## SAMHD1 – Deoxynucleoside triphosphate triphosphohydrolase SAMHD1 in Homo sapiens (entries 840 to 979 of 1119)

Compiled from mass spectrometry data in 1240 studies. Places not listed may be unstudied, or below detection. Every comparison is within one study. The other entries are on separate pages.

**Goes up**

HSV-1 infection 36 h vs 0 h — human gingival fibroblasts cultured in vitro — 1.8-fold (n=3)
HSV-1 infection 48 h vs 0 h — human gingival fibroblasts cultured in vitro — 2-fold (n=3)
HSV-1 infection 72 h vs 0 h — human gingival fibroblasts cultured in vitro — 2.2-fold (n=3)
interferon alpha-2b (100 units/mL, 24 h) vs untreated — patient-derived primary glioblastoma cell culture — 14-fold (n=2)
5 µM DDI199 (48 h) vs untreated — patient-derived GNS166 glioma stem cells — 1.9-fold (n=3)
5 µM FRB44 vs untreated — patient-derived GNS166 glioma stem cells cultured as adherent neural stem cell cultures — 1.6-fold (n=4)
5 µM FRB56 vs untreated — patient-derived GNS166 glioma stem cells cultured as adherent neural stem cell cultures — 1.5-fold (n=4)
YRDC knockdown vs control knockdown, both in high threonine medium — human GSC456 glioblastoma stem cells — 1.8-fold (n=4)
IL-1β vs vehicle control — human HaCaT keratinocyte cell pellets — 2.3-fold (n=5)
USP18 knockout vs wild type, both treated with IFN — human HAP1 cells — 2.7-fold (n=3)
IFNα2a vs untreated, in USP18 knockout — human HAP1 cells — 11-fold (n=3)
IFNγ vs untreated — human HAP1 wild-type cells — 3-fold (n=3)
IFNγ vs untreated, in TAP2 knockout cells — human HAP1 TAP2 knockout cells — 2.2-fold (n=3)
heat shock vs control — crude chromatin fraction of human HEK293 cells — 2.2-fold (n=3)
heat shock followed by recovery vs control — crude chromatin fraction of human HEK293 cells — 2.6-fold (n=3)
MRPS27 knockout vs wild type — human HEK293 cells — 1.6-fold (n=4)
10-fold excess cysteine vs complete medium (24 h) — human HEK293T cells — 1.5-fold (n=4)
14 days on 2D polystyrene vs day 0 — CD34-positive hematopoietic stem cells from mobilized peripheral blood of healthy donors, expanded in vitro — 2-fold (n=4)
14 days on 3D PDMS scaffolds vs day 0 — CD34-positive hematopoietic stem cells from mobilized peripheral blood of healthy donors, expanded in vitro — 1.8-fold (n=4)
day 12 of HC3X differentiation vs day 0 undifferentiated — human induced pluripotent stem cells undergoing hepatogenic differentiation — 2.8-fold (n=4)
day 20 of HC3X differentiation vs day 0 undifferentiated — human induced pluripotent stem cells undergoing hepatogenic differentiation — 3.2-fold (n=4)
serum-free substitute vs fetal bovine serum at seeding, 2 weeks culture — 3D spheroids of primary human hepatocytes — 1.7-fold (n=4)
HCMV infection (48 h) vs mock, in wild-type cells — human HFF-1 foreskin fibroblasts — 4.4-fold (n=4)
HCMV infection (72 h) vs mock, in wild-type cells — human HFF-1 foreskin fibroblasts — 3.2-fold (n=4)
HCMV infection (48 h) vs mock, in ZAP knockout cells — human HFF-1 foreskin fibroblasts — 8-fold (n=4)
HCMV infection (72 h) vs mock, in ZAP knockout cells — human HFF-1 foreskin fibroblasts — 3.8-fold (n=4)
ATRA (10 µM, 72 h) vs no ATRA, wild type — human HL-60 cells — 35-fold (n=2)
25 µM mitragynine (24 h) vs DMSO vehicle — human HT-29 colorectal adenocarcinoma cells — 1.6-fold (n=5)
50 µM mitragynine (24 h) vs DMSO vehicle — human HT-29 colorectal adenocarcinoma cells — 1.6-fold (n=5)
interferon gamma vs untreated — cultured human umbilical vein endothelial cells — 4.1-fold (n=3)
induced hepatocytes vs iPSCs, both control — induced hepatocytes differentiated from human iPSCs in culture vs human induced pluripotent stem cells — 1.6-fold (n=5)
aneurysm tissue without thrombus vs control aorta — infrarenal abdominal aorta tissue from human adults — 2.1-fold (n=5)
lesional psoriasis skin vs healthy control skin — laser-microdissected inner epidermis (excluding stratum corneum) of human skin biopsies — 2.2-fold (n=8)
JC polyomavirus infection (day 21) vs mock infection — small extracellular vesicles from the supernatant of human iPSC-derived astrocytes — 3.9-fold (n=4)
passage 0 vs day 17 of differentiation — human induced pluripotent stem cells differentiated into keratinocytes in culture — 3.6-fold (n=5)
CTL019 CAR-T cells (3 days) vs no CAR-T cells, non-targeting control — human JeKo-1 mantle cell lymphoma cells with CRISPR activation — 1.6-fold (n=3)
erdafitinib-resistant vs parental — human JMSU1 bladder cancer cells — 1.9-fold (n=3)
chronic BRAF-inhibitor resistant vs parental, both DMSO-treated — human K029A melanoma cells — 2.7-fold (n=3)
polyomavirus BK nephropathy vs stable graft function control — formalin-fixed paraffin-embedded kidney transplant biopsies from patients — quantified only in BK nephropathy (n=5, technical repeats)
diabetic kidney disease vs non-diseased kidney — formalin-fixed paraffin-embedded kidney explant tissue from humans — 2.4-fold (n=5)
interferon gamma vs untreated — cultured human kidney endothelial cells — 3.1-fold (n=3)
differentiation day 1 (24 h) vs proliferating myoblasts (day -1) — immortalized human KM155C25 skeletal muscle satellite cells — 1.3-fold (n=3)
differentiation day 2 (48 h) vs proliferating myoblasts (day -1) — immortalized human KM155C25 skeletal muscle satellite cells — 1.4-fold (n=3)
differentiation day 3 (72 h) vs proliferating myoblasts (day -1) — immortalized human KM155C25 skeletal muscle satellite cells — 1.5-fold (n=3)
differentiation day 4 (96 h) vs proliferating myoblasts (day -1) — immortalized human KM155C25 skeletal muscle satellite cells — 1.6-fold (n=3)
lymphocyte-rich hepatocellular carcinoma vs adjacent normal tissue — formalin-fixed paraffin-embedded liver tissue from patients with hepatocellular carcinoma — 2.3-fold (n=13)
severe alcohol-related hepatitis vs healthy liver — RIPA-soluble protein fraction of human liver tissue — 1.9-fold (n=11)
alcohol-related cirrhosis vs healthy liver — RIPA-soluble protein fraction of human liver tissue — 1.9-fold (n=11)
severe alcohol-related hepatitis vs healthy liver — RIPA-insoluble protein fraction of human liver tissue — 1.5-fold (n=11)
autoimmune hepatitis vs metabolic dysfunction-associated steatotic liver disease — liver tissue of adults — 1.5-fold (n=15)
interferon gamma vs untreated — cultured human liver endothelial cells — 4.8-fold (n=3)
day 15 of differentiation vs day 0, wild type — human LUHMES cells differentiated towards neurons in culture — 2.1-fold (n=3)
interferon gamma vs untreated — cultured human lung endothelial cells — 3.7-fold (n=3)
CDS2 knockout vs control sgRNA — human MCF7 breast cancer cells — 1.6-fold (n=4)
STARD7 shRNA knockdown vs control shRNA — human MCF7 breast cancer cells — 1.7-fold (n=3)
MDA-MB-231 triple-negative breast cancer cells vs non-tumorigenic MCF-10A cells — human MDA-MB-231 breast cancer cells vs human MCF-10A breast epithelial cells — 10-fold (n=9)
cytokine treatment vs untreated — human melanoma cells (total cell lysate) — 9.1-fold (n=3)
doxycycline-induced EWSR1-FLI1 knockdown vs untreated — human MHH-ES-1 Ewing sarcoma cells with doxycycline-inducible EWSR1-FLI1 shRNA — 2.4-fold (n=3)
wild-type COX4I1 cDNA vs empty vector — mitochondria isolated from COX4I1-knockout human MOLM-13 leukemia cells — 1.8-fold (n=3)
100 nM crenolanib vs DMSO control — human MOLM-14 acute myeloid leukemia cells — 1.3-fold (n=3)
crenolanib plus HPI-1 combination vs DMSO control — human MOLM-14 acute myeloid leukemia cells — 1.4-fold (n=3)
Zika virus Pf13 (48 h) vs mock-infected — human primary myoblasts from quadriceps muscle — quantified only in Pf13 48 h (n=3)
IFN-γ (24 h) vs no IFN-γ, both with negative control siRNA — human NCI-H1944 lung adenocarcinoma cells — 2.2-fold (n=3)
IFN-γ (48 h) vs no IFN-γ, both with negative control siRNA — human NCI-H1944 lung adenocarcinoma cells — 2.6-fold (n=3)
IFN-γ (24 h) vs no IFN-γ, both with PTP4A1 siRNA — human NCI-H1944 lung adenocarcinoma cells — 2.6-fold (n=3)
IFN-γ (48 h) vs no IFN-γ, both with PTP4A1 siRNA — human NCI-H1944 lung adenocarcinoma cells — 2.9-fold (n=3)
day 59 duct-like organoids vs day 13 pancreatic progenitors — pancreatic cells differentiated in vitro from human embryonic stem cell line HUES8 — 1.3-fold (n=3)
5 uM brequinar (24 h) vs DMSO — human PaTu-8902 pancreatic cancer cells — 1.4-fold (n=3)
500 nM brequinar (7 days) vs DMSO — human PaTu-8902 pancreatic cancer cells — 3.1-fold (n=3)
5 uM brequinar (7 days) vs DMSO — human PaTu-8902 pancreatic cancer cells — 3.3-fold (n=3)
PC3 prostate cancer cells vs benign RWPE-1 cells, both in MEM — human PC3 prostate cancer cells vs human RWPE-1 benign prostate epithelial cells — 2.5-fold (n=3)
hypoxia (1% O2, 24 h) vs normoxia (20% O2, 24 h) — primary proximal tubular epithelial cells cultured from human kidney — 1.3-fold (n=3)
day 3 vs day 0 of neuronal induction, 2D culture — human ReNcell neural stem cells differentiated into neurons — 1.4-fold (n=2)
day 8 vs day 0 of neuronal induction, 2D culture — human ReNcell neural stem cells differentiated into neurons — 1.5-fold (n=2)
day 18 vs day 0 of neuronal induction, 2D culture — human ReNcell neural stem cells differentiated into neurons — 1.5-fold (n=2)
day 18 vs day 0 of neuronal induction, 3D culture — human ReNcell neural stem cells differentiated into neurons — 1.4-fold (n=2)
Japanese encephalitis virus infection vs mock — human SK-N-SH neuroblastoma cells — 2.1-fold (n=3)
500 nM decitabine vs untreated — human SKOV3-IP1 ovarian cancer cells — 1.6-fold (n=3)
IFNγ priming vs no priming, both infected with EPEC-0 for 2 h — human SNU-C5 colorectal cancer cells — 1.5-fold (n=2)
IFNγ priming vs no priming, both infected with EPEC-1 for 2 h — human SNU-C5 colorectal cancer cells — 1.6-fold (n=2)
primary ciliary dyskinesia vs cystic fibrosis before therapy — sputum of adults and adolescents — 2.2-fold (n=29)
ELX/TEZ/IVA treatment vs baseline before treatment — sputum of people with cystic fibrosis — 1.8-fold (n=23)
MZ1-resistant vs parental — human SUM159 breast cancer cells — 2.3-fold (n=4)
semantic dementia vs non-demented controls — laser-microdissected grey matter of temporal cortex from human post-mortem brain — 1.8-fold (n=22)
MVA infection (12 h) vs mock-infected (12 h) — PMA-differentiated human THP-1 macrophages — 1.4-fold (n=2)
MVA infection with cytosine arabinoside (12 h) vs mock-infected (12 h) — PMA-differentiated human THP-1 macrophages — 1.4-fold (n=2)
heat-inactivated MVA (12 h) vs mock-infected (12 h) — PMA-differentiated human THP-1 macrophages — 1.4-fold (n=2)
PMA-differentiated M0 macrophages vs undifferentiated THP-1 monocytes — PMA-differentiated human THP-1 macrophages vs human THP-1 cells — 3.5-fold (n=3)
M1-like polarization (IFN-gamma + LPS) vs M0 macrophages — PMA-differentiated human THP-1 macrophages — 1.6-fold (n=3)
tRNALeu(TAA) transfection vs no tRNA, both with 100 nM camptothecin — human TOV-112D ovarian cancer cells treated with transfection reagent — 1.6-fold (n=3)
BAP1 overexpression vs control — trophoblast organoids derived from human trophoblast stem cells — 2.4-fold (n=3)
temozolomide for 10 days vs untreated — human U251 glioblastoma cells under continuous temozolomide treatment — 1.6-fold (n=5)
temozolomide for 13 days vs untreated — human U251 glioblastoma cells under continuous temozolomide treatment — 1.6-fold (n=5)

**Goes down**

day 25 vs day 0 of differentiation — human cerebral organoids derived from stem cells — 2.1-fold (n=4)
day 43 vs day 0 of differentiation — human cerebral organoids derived from stem cells — 2.3-fold (n=4)
day 70 vs day 0 of differentiation — human cerebral organoids derived from stem cells — 2.1-fold (n=4)
day 120 vs day 0 of differentiation — human cerebral organoids derived from stem cells — 2.3-fold (n=4)
differentiated cells vs stem cells — differentiated epithelial cells of human colon organoids grown in vitro vs stem cells of human colon organoids grown in vitro — 1.7-fold (n=3)
STM METTL3 inhibitor vs DMSO — cultured human cells — 1.6-fold (n=4)
embryoid bodies vs iPSCs — embryoid bodies differentiated from human hi12 iPSCs vs human hi12 induced pluripotent stem cells — 1.8-fold (n=3)
neoplastic parenchyma vs histologically healthy acinar parenchyma — microdissected parenchymal regions of pancreas from pancreatic ductal adenocarcinoma patients — 2.1-fold (n=9)
NAA35 knockout vs wild type — human HAP1 cells — 4-fold (n=4)
NAA38 knockout vs wild type — human HAP1 cells — 4.1-fold (n=4)
L444P GCase overexpression vs empty vector — human Flp-In T-REx HEK293 cells inducibly expressing V5-FLAG-tagged GCase or empty vector — 1.3-fold (n=2)
cPDS vs untreated — human HEK293T cells — 1.6-fold (n=5)
day 12 of hepatogenic differentiation vs day 0 undifferentiated — human induced pluripotent stem cells undergoing hepatogenic differentiation — 3.1-fold (n=4)
HNF4A SUMO consensus motif mutant (K365R, D367A) vs wild type, at day 9 — hepatic progenitor cells (day 9 of differentiation) derived from human embryonic stem cells — 1.6-fold (n=4)
narciclasine (24 h) vs DMSO — human HMC3 microglial cells — 1.9-fold (n=3)
Torin2 (24 h) vs DMSO — human HMC3 microglial cells — 1.6-fold (n=3)
SARS-CoV infection (24 h) vs mock — human Huh7 hepatoma cells — 1.3-fold (n=3)
Inflachromene (5 days) vs untreated — proliferative early-passage human IMR90 lung fibroblasts — 3.2-fold (n=3)
differentiation time point 10 vs time point 1 — human iPSC-derived NGN2-induced glutamatergic neurons — 3.1-fold (n=2)
day 4 vs day 0 of neuronal differentiation — H9 human embryonic stem cells differentiating into induced neurons by NGN2 induction — 1.7-fold (n=2)
day 6 vs day 0 of neuronal differentiation — H9 human embryonic stem cells differentiating into induced neurons by NGN2 induction — 2-fold (n=2)
day 8 vs day 0 of neuronal differentiation — H9 human embryonic stem cells differentiating into induced neurons by NGN2 induction — 2.3-fold (n=2)
day 10 vs day 0 of neuronal differentiation — H9 human embryonic stem cells differentiating into induced neurons by NGN2 induction — 2.1-fold (n=2)
day 12 vs day 0 of neuronal differentiation — H9 human embryonic stem cells differentiating into induced neurons by NGN2 induction — 1.8-fold (n=2)
9 days of differentiation vs undifferentiated iPSCs — human iPSC-derived NGN2-induced glial-free excitatory neurons (igNeurons) differentiated from iPSCs — 1.8-fold (n=3)
day 7 of neuronal induction vs undifferentiated iPSCs — human iPSC-derived cells carrying doxycycline-inducible NGN2, cultured feeder-free — 1.6-fold (n=3)
day 17 of differentiation vs day 0 — human induced pluripotent stem cells differentiated into keratinocytes in culture — 3-fold (n=5)
day 3 of neuronal differentiation vs undifferentiated iPSCs — human KOLF2.1J iPSCs differentiated into neurons in culture — 2.9-fold (n=5)
day 7 of neuronal differentiation vs undifferentiated iPSCs — human KOLF2.1J iPSCs differentiated into neurons in culture — 3.2-fold (n=5)
day 10 of neuronal differentiation vs undifferentiated iPSCs — human KOLF2.1J iPSCs differentiated into neurons in culture — 2.1-fold (n=5)
day 14 of neuronal differentiation vs undifferentiated iPSCs — human KOLF2.1J iPSCs differentiated into neurons in culture — 1.7-fold (n=5)
day 3 vs day 0 of doxycycline-induced NGN3 differentiation — human NGN3-inducible iPSC-derived neurons (NGN3m line) differentiated in culture — 2.3-fold (n=3)
day 5 vs day 0 of doxycycline-induced NGN3 differentiation — human NGN3-inducible iPSC-derived neurons (NGN3m line) differentiated in culture — 3.4-fold (n=3)
day 4 of differentiation vs day 0 iPSCs — human Ff-I01 iPSCs differentiated into hepatocyte-like cells in 2D culture — 4.9-fold (n=2)
day 7 of differentiation vs day 0 iPSCs — human Ff-I01 iPSCs differentiated into hepatocyte-like cells in 2D culture — 6.4-fold (n=3)
day 9 of differentiation vs day 0 iPSCs — human Ff-I01 iPSCs differentiated into hepatocyte-like cells in 2D culture — 2.9-fold (n=3)
day 11 of differentiation vs day 0 iPSCs — human Ff-I01 iPSCs differentiated into hepatocyte-like cells in 2D culture — 3.5-fold (n=3)
day 13 of differentiation vs day 0 iPSCs — human Ff-I01 iPSCs differentiated into hepatocyte-like cells in 2D culture — 5-fold (n=3)
10 nM R1881 vs ethanol vehicle — human LNCaP cells grown in charcoal-stripped serum medium — 2.1-fold (n=3)
M1 macrophages vs monocytes — monocyte-derived myeloid cells from healthy human blood donors vs monocytes from healthy human blood donors — 1.9-fold (n=3)
M2 macrophages vs monocytes — monocyte-derived myeloid cells from healthy human blood donors vs monocytes from healthy human blood donors — 2.1-fold (n=3)
doxycycline-induced expanded PABPN1 (Ala16) vs vehicle — cytosolic fraction of human MB135 myoblasts with inducible PABPN1 Ala16 — 1.5-fold (n=3)
FGF2 (24 h) vs control — human MCF-7 breast cancer cells — 1.5-fold (n=3)
long-term estrogen-deprived (LTED) vs parental, both serum-starved and unstimulated — human MCF7 breast cancer cells — 2.1-fold (n=3)
long-term estrogen-deprived (LTED) cells in their own estrogen-free medium vs parental cells in normal medium — human MCF7 breast cancer cells — 2-fold (n=3)
long-term estrogen deprivation vs parental regular medium — human MCF7 breast cancer cells — 1.9-fold (n=3)
NEDD4 siRNA knockdown vs control siRNA — human MDA-MB-231 breast cancer cells — 1.3-fold (n=3)